Ccdc47 (PAT complex subunit CCDC47), Rattus norvegicus

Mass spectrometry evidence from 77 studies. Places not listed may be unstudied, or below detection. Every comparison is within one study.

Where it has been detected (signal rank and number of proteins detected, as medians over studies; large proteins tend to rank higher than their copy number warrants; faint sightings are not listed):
- INS-1 cells  no. 470 of 5000 (1 study)
- heart primordium  no. 870 of 7200 (1 study)
- primitive heart tube  no. 960 of 7100 (1 study)
- INS-1 832/13 cells  no. 680 of 3200 (1 study)
- cultured neuronal cells  no. 1000 of 6300 (1 study)
- RCS cells  no. 860 of 3400 (1 study)
- PC12 cells  no. 950 of 3600 (1 study)
- NR8383 cells  no. 960 of 3700 (2 studies, 630 to 1300)
- submandibular gland  no. 1100 of 4700 (1 study)
- C6 cells  no. 600 of 1300 (1 study)
- glomerulus  no. 1400 of 6200 (1 study)
- oligodendrocyte precursor cells  no. 1000 of 3400 (1 study)
- cortical neurons  no. 1300 of 4700 (1 study)
- INS-1E cells  no. 1500 of 6300 (2 studies, 1400 to 1600)
- heart ventricle  no. 880 of 2100 (1 study)
- NR8383 macrophages  no. 720 of 1300 (1 study)
- left atrium  no. 1500 of 5600 (1 study)
- thymus  no. 1300 of 3800 (1 study)
- liver  no. 1200 of 3300 (12 studies, middle half 1100 to 1300)
- cardiomyocyte-neuron co-culture  no. 1000 of 2500 (1 study)
- spermatocytes  no. 1400 of 4300 (1 study)
- neurointermediate lobe of pituitary  no. 1800 of 7400 (2 studies, 1600 to 2000)
- left ventricle  no. 1600 of 5400 (1 study)
- cardiomyocytes  no. 1400 of 4000 (3 studies, 1300 to 1800)
- kidney tubules  no. 1700 of 5900 (1 study)
- right atrium  no. 1700 of 5700 (1 study)
- lung  no. 1600 of 5100 (3 studies, 1400 to 2100)
- brain  no. 1400 of 3900 (3 studies, 1100 to 2500)
- heart  no. 1600 of 4200 (7 studies, 1200 to 2900)
- astrocytes  no. 1500 of 3700 (1 study)
- lateral septum  no. 1500 of 3800 (1 study)
- bone marrow mesenchymal stromal cells  no. 2200 of 7300 (1 study)
- cardiac fibroblasts  no. 1400 of 2800 (1 study)
- right ventricle  no. 2000 of 5300 (1 study)
- prostate  no. 1700 of 3900 (1 study)
- primary hepatocytes  no. 1300 of 2200 (1 study)
- spinal cord  no. 2100 of 5500 (4 studies, 1700 to 3300)
- hippocampus  no. 2100 of 5600 (5 studies, 1200 to 2500)
- heart left ventricle  no. 1700 of 3400 (3 studies, 1500 to 2500)
- kidney  no. 1800 of 4000 (6 studies, 1600 to 2300)
- atrial cardiomyocytes  no. 1900 of 4400 (1 study)
- skeletal muscle  no. 1500 of 2600 (2 studies, 1100 to 1900)
- spermatids  no. 2000 of 4200 (1 study)
- medial amygdala  no. 2200 of 4500 (1 study)
- cerebellum molecular layer  no. 2300 of 5100 (1 study)
- ovary  no. 1600 of 2300 (1 study)
- spleen  no. 1700 of 2600 (1 study)
- testis  no. 2000 of 3000 (4 studies, 1900 to 3100)
- trigeminal ganglion  no. 2600 of 4800 (1 study)
- cerebellar white matter  no. 2700 of 4900 (1 study)
- Sertoli cells  no. 2600 of 4400 (1 study)
- frontal cortex  no. 2900 of 5800 (2 studies, 2400 to 3500)
- neocortex  no. 2300 of 3300 (1 study)

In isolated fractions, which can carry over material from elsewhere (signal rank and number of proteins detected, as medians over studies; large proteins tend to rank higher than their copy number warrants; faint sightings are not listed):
- L6 myoblasts, membranes  no. 190 of 6200 (1 study)
- INS-1E cells, membranes  no. 600 of 9300 (1 study)
- spermatids, manchette  no. 410 of 1700 (1 study)
- cardiomyocytes, membranes and myofilaments  no. 440 of 1500 (1 study)
- liver, microsomes  no. 1100 of 5400 (1 study)
- INS-1E cells, nucleus  no. 2400 of 9300 (1 study)

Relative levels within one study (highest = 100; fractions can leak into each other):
- fractions of INS-1E cells: membranes 100, whole 35, nucleus 19, cytoplasm 2

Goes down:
- 3 days of differentiation vs undifferentiated myoblasts [membrane-enriched fraction of rat L6 myoblast cell line differentiated into myotubes]: 1.3-fold (n=3)
- 7-day myotubes vs undifferentiated myoblasts [membrane-enriched fraction of rat L6 myoblast cell line differentiated into myotubes]: 1.5-fold (n=3)

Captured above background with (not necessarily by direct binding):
- UV crosslinking vs no UV, after pacSph labelling [streptavidin pull-downs of pacSph-labelled sphingolipid-protein complexes from Sgpl1-knockout rat Ins1E cells]: 3.5-fold (n=4, technical repeats)

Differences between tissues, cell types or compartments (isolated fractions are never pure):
- cytoplasm vs total lysate [Rattus norvegicus INS-1E cells]: 31-fold lower (n=3)
- membrane fraction vs total lysate [Rattus norvegicus INS-1E cells]: 2.3-fold higher (n=3)
- nucleus vs total lysate [Rattus norvegicus INS-1E cells]: 1.9-fold lower (n=3)
- skeletal muscle vs heart [Rattus norvegicus]: 2.6-fold higher (n=8, technical repeats)
- testis vs liver, both fresh frozen [Rattus norvegicus]: 2-fold lower (n=4)
- testis vs kidney [Rattus norvegicus]: 1.5-fold lower (n=4)